Gallus gallus Peptidyl-prolyl cis-trans isomerase (PPIL4)

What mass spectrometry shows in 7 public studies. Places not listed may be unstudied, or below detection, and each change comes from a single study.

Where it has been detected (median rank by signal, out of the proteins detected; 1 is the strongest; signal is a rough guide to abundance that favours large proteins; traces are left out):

  midbrain; no. 2100 of 5800 (1 study)
  chondrogenic micromass culture; no. 3000 of 5900 (1 study)
  DT40 cells; no. 2900 of 5100 (2 studies)
  bursa of Fabricius (Gallus gallus with Reticuloendotheliosis virus); no. 3100 of 5600 (1 study)

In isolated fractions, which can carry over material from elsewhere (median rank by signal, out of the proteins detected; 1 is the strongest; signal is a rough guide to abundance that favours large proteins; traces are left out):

  DT40 cells, chromatin; no. 1600 of 5700 (1 study)

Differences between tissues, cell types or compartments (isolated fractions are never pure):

  migrasomes (collagen) vs cell body — Gallus gallus embryo cells — 2.3× lower (n=3)
  migrasomes (trypsin) vs cell body — Gallus gallus embryo cells — 2.2× lower (n=2)

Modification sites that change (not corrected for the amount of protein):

  S420 phosphorylation (E1C3R0): 4 h incubation at 37.8 °C vs diapause — chicken embryos (blastoderm) — 2× higher (n=3)